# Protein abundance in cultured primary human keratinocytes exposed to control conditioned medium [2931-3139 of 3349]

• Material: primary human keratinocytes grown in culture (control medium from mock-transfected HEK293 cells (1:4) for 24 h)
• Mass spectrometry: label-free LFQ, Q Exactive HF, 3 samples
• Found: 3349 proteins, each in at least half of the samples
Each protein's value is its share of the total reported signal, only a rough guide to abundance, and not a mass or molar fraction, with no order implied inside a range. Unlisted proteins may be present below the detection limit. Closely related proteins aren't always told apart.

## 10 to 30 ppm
symbol,accession,protein_name
AGA,P20933,N(4)-(beta-N-acetylglucosaminyl)-L-asparaginase
AIDA,Q96BJ3,"Axin interactor, dorsalization-associated protein"
AKT2,P31751,RAC-beta serine/threonine-protein kinase
ALOX15B,O15296,Polyunsaturated fatty acid lipoxygenase ALOX15B
ANAPC7,Q9UJX3,Anaphase-promoting complex subunit 7
ANKHD1,Q8IWZ3,Ankyrin repeat and KH domain-containing protein 1
ARFIP2,P53365,Arfaptin-2
ARHGAP29,Q52LW3,Rho GTPase-activating protein 29
ARHGEF5/ARHGEF35,Q12774,Rho guanine nucleotide exchange factor 5
ASCC1,Q8N9N2,Activating signal cointegrator 1 complex subunit 1
ATG7,O95352,Ubiquitin-like modifier-activating enzyme ATG7
ATP2B1,P20020,Plasma membrane calcium-transporting ATPase 1
ATP6AP2,O75787,Renin receptor
BCAT1,P54687,"Branched-chain-amino-acid aminotransferase, cytosolic"
BMS1,Q14692,Ribosome biogenesis protein BMS1 homolog
BNIP1,Q12981,Vesicle transport protein SEC20
BRIX1,Q8TDN6,Ribosome biogenesis protein BRX1 homolog
BUD31,P41223,Protein BUD31 homolog
CAMSAP2,Q08AD1,Calmodulin-regulated spectrin-associated protein 2
CASP6,P55212,Caspase-6
CDC34,P49427,Ubiquitin-conjugating enzyme E2 R1
CEBPZ,Q03701,CCAAT/enhancer-binding protein zeta
CEMIP2,Q9UHN6,Cell surface hyaluronidase CEMIP2
CERT1,Q9Y5P4,Ceramide transfer protein
CETN1/CETN2,Q12798,Centrin-1
CHERP,Q8IWX8,Calcium homeostasis endoplasmic reticulum protein
CHID1,Q9BWS9,Chitinase domain-containing protein 1
CHMP6,Q96FZ7,Charged multivesicular body protein 6
CLASP1,Q7Z460,CLIP-associating protein 1
CLSTN1,O94985,Calsyntenin-1
CNOT3,O75175,CCR4-NOT transcription complex subunit 3
CNOT9,Q92600,CCR4-NOT transcription complex subunit 9
COG7,P83436,Conserved oligomeric Golgi complex subunit 7
COMMD7,Q86VX2,COMM domain-containing protein 7
CPT1A,P50416,"Carnitine O-palmitoyltransferase 1, liver isoform"
CTH,P32929,Cystathionine gamma-lyase
DAGLB,Q8NCG7,Diacylglycerol lipase-beta
DCTN5,Q9BTE1,Dynactin subunit 5
DDR1,Q08345,Epithelial discoidin domain-containing receptor 1
DDX18,Q9NVP1,ATP-dependent RNA helicase DDX18
DDX47,Q9H0S4,Probable ATP-dependent RNA helicase DDX47
DENND10/DENND10P1,Q8TCE6,DENN domain-containing protein 10
DHX36,Q9H2U1,ATP-dependent DNA/RNA helicase DHX36
DNAJC13,O75165,DnaJ homolog subfamily C member 13
DOCK9,Q9BZ29,Dedicator of cytokinesis protein 9
ELAC2,Q9BQ52,Zinc phosphodiesterase ELAC protein 2
ELP2,Q6IA86,Elongator complex protein 2
ELP3,Q9H9T3,Elongator complex protein 3
EMC4,Q5J8M3,ER membrane protein complex subunit 4
EPS15L1,Q9UBC2,Epidermal growth factor receptor substrate 15-like 1
EXOSC1,Q9Y3B2,Exosome complex component CSL4
FAM83G,A6ND36,Protein FAM83G
FAM83H,Q6ZRV2,Protein FAM83H
FKBP15,Q5T1M5,FK506-binding protein 15
FLOT2,Q14254,Flotillin-2
FMNL2,Q96PY5,Formin-like protein 2
GAK,O14976,Cyclin-G-associated kinase
GATD1,Q8NB37,Glutamine amidotransferase-like class 1 domain-containing protein 1
GEMIN6,Q8WXD5,Gem-associated protein 6
GID8,Q9NWU2,Glucose-induced degradation protein 8 homolog
GLA,P06280,Alpha-galactosidase A
GNA13,Q14344,Guanine nucleotide-binding protein subunit alpha-13
GNL1,P36915,Guanine nucleotide-binding protein-like 1
GOLGA3,Q08378,Golgin subfamily A member 3
GPHN,Q9NQX3,Gephyrin
HECTD1,Q9ULT8,E3 ubiquitin-protein ligase HECTD1
HEPHL1,Q6MZM0,Ferroxidase HEPHL1
HMGN4,O00479,High mobility group nucleosome-binding domain-containing protein 4
HSPA2,P54652,Heat shock-related 70 kDa protein 2
HTATIP2,Q9BUP3,Protein HTATIP2
HTATSF1,O43719,17S U2 SnRNP complex component HTATSF1
ICMT,O60725,Protein-S-isoprenylcysteine O-methyltransferase
IFT27,Q9BW83,Intraflagellar transport protein 27 homolog
IMP3,Q9NV31,U3 small nucleolar ribonucleoprotein protein IMP3
INPP4B,O15327,Inositol polyphosphate 4-phosphatase type II
ITPRIP,Q8IWB1,"Inositol 1,4,5-trisphosphate receptor-interacting protein"
LAS1L,Q9Y4W2,Ribosomal biogenesis protein LAS1L
LCLAT1,Q6UWP7,Lysocardiolipin acyltransferase 1
LCN2,P80188,Neutrophil gelatinase-associated lipocalin
LDAF1,Q96B96,Lipid droplet assembly factor 1
LDLRAP1,Q5SW96,Low density lipoprotein receptor adapter protein 1
LEO1,Q8WVC0,RNA polymerase-associated protein LEO1
LGALS3BP,Q08380,Galectin-3-binding protein
LLGL1,Q15334,Lethal(2) giant larvae protein homolog 1
LMAN2L,Q9H0V9,VIP36-like protein
LPCAT4,Q643R3,Lysophospholipid acyltransferase LPCAT4
LRRC1,Q9BTT6,Leucine-rich repeat-containing protein 1
LRRC57,Q8N9N7,Leucine-rich repeat-containing protein 57
LZTFL1,Q9NQ48,Leucine zipper transcription factor-like protein 1
MAK16,Q9BXY0,Protein MAK16 homolog
MAN2B1,O00754,Lysosomal alpha-mannosidase
MAPKAPK3,Q16644,MAP kinase-activated protein kinase 3
MAPRE3,Q9UPY8,Microtubule-associated protein RP/EB family member 3
MCM6,Q14566,DNA replication licensing factor MCM6
MCMBP,Q9BTE3,Mini-chromosome maintenance complex-binding protein
MED15,Q96RN5,Mediator of RNA polymerase II transcription subunit 15
MED20,Q9H944,Mediator of RNA polymerase II transcription subunit 20
MFF,Q9GZY8,Mitochondrial fission factor
MGMT,P16455,Methylated-DNA--protein-cysteine methyltransferase
MPDU1,O75352,Mannose-P-dolichol utilization defect 1 protein
MRPL22,Q9NWU5,Large ribosomal subunit protein uL22m
MRPL33,O75394,Large ribosomal subunit protein bL33m
MRPL40,Q9NQ50,Large ribosomal subunit protein mL40
MRPL46,Q9H2W6,Large ribosomal subunit protein mL46
MRPL49,Q13405,Large ribosomal subunit protein mL49
MRPS15,P82914,Small ribosomal subunit protein uS15m
MRPS18B,Q9Y676,Small ribosomal subunit protein mS40
MRPS26,Q9BYN8,Small ribosomal subunit protein mS26
MTMR6,Q9Y217,"Phosphatidylinositol-3,5-bisphosphate 3-phosphatase MTMR6"
MTOR,P42345,Serine/threonine-protein kinase mTOR
MTPAP,Q9NVV4,"Poly(A) RNA polymerase, mitochondrial"
NBAS,A2RRP1,NBAS subunit of NRZ tethering complex
NCAPH,Q15003,Condensin complex subunit 2
NELFA,Q9H3P2,Negative elongation factor A
NFYC,Q13952,Nuclear transcription factor Y subunit gamma
NOL11,Q9H8H0,Nucleolar protein 11
NOL7,Q9UMY1,U3 small nucleolar RNA-associated protein NOL7
NOP2,P46087,28S rRNA (cytosine(4447)-C(5))-methyltransferase
NOTCH2,Q04721,Neurogenic locus notch homolog protein 2
NT5C,Q8TCD5,"5'(3')-deoxyribonucleotidase, cytosolic type"
NTPCR,Q9BSD7,Cancer-related nucleoside-triphosphatase
NUP85,Q9BW27,Nuclear pore complex protein Nup85
NUP88,Q99567,Nuclear pore complex protein Nup88
OAS3,Q9Y6K5,2'-5'-oligoadenylate synthase 3
OGFOD1,Q8N543,Prolyl 3-hydroxylase OGFOD1
OPA3,Q9H6K4,Optic atrophy 3 protein
PAAF1,Q9BRP4,Proteasomal ATPase-associated factor 1
PAK4,O96013,Serine/threonine-protein kinase PAK 4
PAPOLA/PAPOLB,P51003,Poly(A) polymerase alpha
PARD3,Q8TEW0,Partitioning defective 3 homolog
PCID2,Q5JVF3,PCI domain-containing protein 2
PHLDA1,Q8WV24,Pleckstrin homology-like domain family A member 1
PIGT,Q969N2,GPI-anchor transamidase component PIGT
PKN2,Q16513,Serine/threonine-protein kinase N2
PLCG1,P19174,"1-phosphatidylinositol 4,5-bisphosphate phosphodiesterase gamma-1"
PLRG1,O43660,Pleiotropic regulator 1
POLR1A,O95602,DNA-directed RNA polymerase I subunit RPA1
POLR2C,P19387,DNA-directed RNA polymerase II subunit RPB3
POLR2G,P62487,DNA-directed RNA polymerase II subunit RPB7
PPP4R3A,Q6IN85,Serine/threonine-protein phosphatase 4 regulatory subunit 3A
PREPL,Q4J6C6,Prolyl endopeptidase-like
PRORP,O15091,Mitochondrial ribonuclease P catalytic subunit
PROSER2,Q86WR7,Proline and serine-rich protein 2
PSMG1,O95456,Proteasome assembly chaperone 1
PTPN12,Q05209,Tyrosine-protein phosphatase non-receptor type 12
PUS1,Q9Y606,Pseudouridylate synthase 1 homolog
PYM1,Q9BRP8,Partner of Y14 and mago
QRICH1,Q2TAL8,Transcriptional regulator QRICH1
RAP2C,Q9Y3L5,Ras-related protein Rap-2c
RBM10,P98175,RNA-binding protein 10
RELCH,Q9P260,RAB11-binding protein RELCH
REPS1,Q96D71,RalBP1-associated Eps domain-containing protein 1
RFTN1,Q14699,Raftlin
RIN1,Q13671,Ras and Rab interactor 1
RTF1,Q92541,RNA polymerase-associated protein RTF1 homolog
RTN4IP1,Q8WWV3,"NAD(P)H oxidoreductase RTN4IP1, mitochondrial"
SART1,O43290,U4/U6.U5 tri-snRNP-associated protein 1
SCAF4,O95104,SR-related and CTD-associated factor 4
SCRIB,Q14160,Protein scribble homolog
SH3BGRL2,Q9UJC5,SH3 domain-binding glutamic acid-rich-like protein 2
SHTN1,A0MZ66,Shootin-1
SIRT5,Q9NXA8,"NAD-dependent protein deacylase sirtuin-5, mitochondrial"
SLC20A1,Q8WUM9,Sodium-dependent phosphate transporter 1
SLC27A1,Q6PCB7,Long-chain fatty acid transport protein 1
SMAD3/SMAD2/SMAD9,P84022,Mothers against decapentaplegic homolog 3
SMAD5/SMAD1,Q99717,Mothers against decapentaplegic homolog 5
SMARCA4/SMARCA2,P51532,SWI/SNF-related matrix-associated actin-dependent regulator of chromatin subfamily A member 4
SMARCE1,Q969G3,SWI/SNF-related matrix-associated actin-dependent regulator of chromatin subfamily E member 1
SNTB2,Q13425,Beta-2-syntrophin
SNX17,Q15036,Sorting nexin-17
SNX33,Q8WV41,Sorting nexin-33
SOX9,P48436,Transcription factor SOX-9
SRXN1,Q9BYN0,Sulfiredoxin-1
STAP2,Q9UGK3,Signal-transducing adaptor protein 2
SULT2B1,O00204,Sulfotransferase 2B1
TAF15,Q92804,TATA-binding protein-associated factor 2N
TDRP,Q86YL5,Testis development-related protein
TEAD1,P28347,Transcriptional enhancer factor TEF-1
TFB1M,Q8WVM0,"Dimethyladenosine transferase 1, mitochondrial"
TGFB1,P01137,Transforming growth factor beta-1 proprotein
THOC2,Q8NI27,THO complex subunit 2
THOC7,Q6I9Y2,THO complex subunit 7
THYN1,Q9P016,Thymocyte nuclear protein 1
TKFC,Q3LXA3,Triokinase/FMN cyclase
TMBIM6,F8VR05,Bax inhibitor 1
TMED1,Q13445,Transmembrane emp24 domain-containing protein 1
TOR1A,O14656,Torsin-1A
TOR1B,O14657,Torsin-1B
TPRG1L,Q5T0D9,Tumor protein p63-regulated gene 1-like protein
TRAPPC4,Q9Y296,Trafficking protein particle complex subunit 4
TRAPPC5,Q8IUR0,Trafficking protein particle complex subunit 5
TTC4,O95801,Tetratricopeptide repeat protein 4
TTC9C,Q8N5M4,Tetratricopeptide repeat protein 9C
UBAP2,Q5T6F2,Ubiquitin-associated protein 2
UBFD1,O14562,Ubiquitin domain-containing protein UBFD1
UEVLD,Q8IX04,Ubiquitin-conjugating enzyme E2 variant 3
UHRF2/UHRF1,Q96PU4,E3 ubiquitin-protein ligase UHRF2
USP15,Q9Y4E8,Ubiquitin carboxyl-terminal hydrolase 15
USP24,Q9UPU5,Ubiquitin carboxyl-terminal hydrolase 24
UTP18,Q9Y5J1,U3 small nucleolar RNA-associated protein 18 homolog
VAV2,P52735,Guanine nucleotide exchange factor VAV2
VPS50,Q96JG6,Syndetin
VPS53,Q5VIR6,Vacuolar protein sorting-associated protein 53 homolog
VTI1B,Q9UEU0,Vesicle transport through interaction with t-SNAREs homolog 1B
WASH6P/WASH3P/WASH2P/…,Q9NQA3,WAS protein family homolog 6
WDR11,Q9BZH6,WD repeat-containing protein 11
YTHDF1,Q9BYJ9,YTH domain-containing family protein 1
ZFR,Q96KR1,Zinc finger RNA-binding protein
ZFYVE19,Q96K21,Abscission/NoCut checkpoint regulator